== Family with sequence similarity 171 member B (FAM171B) in Equus caballus [A0A5F5PGU3] ==

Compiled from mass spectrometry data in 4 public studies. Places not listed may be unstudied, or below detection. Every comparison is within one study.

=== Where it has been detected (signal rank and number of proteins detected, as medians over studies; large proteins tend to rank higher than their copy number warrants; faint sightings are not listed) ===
superficial digital flexor tendon | rank 380 of 4600 (1 study)
articular cartilage | rank 480 of 3000 (1 study)
dental pulp | rank 280 of 880 (1 study)
deep digital flexor tendon | rank 600 of 3900 (1 study)
common digital extensor tendon | rank 830 of 3800 (1 study)
myofibroblasts | rank 1600 of 3200 (1 study)

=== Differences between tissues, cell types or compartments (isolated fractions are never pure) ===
superficial digital flexor tendon vs common digital extensor tendon — Equus caballus — 2.4x higher (n=19)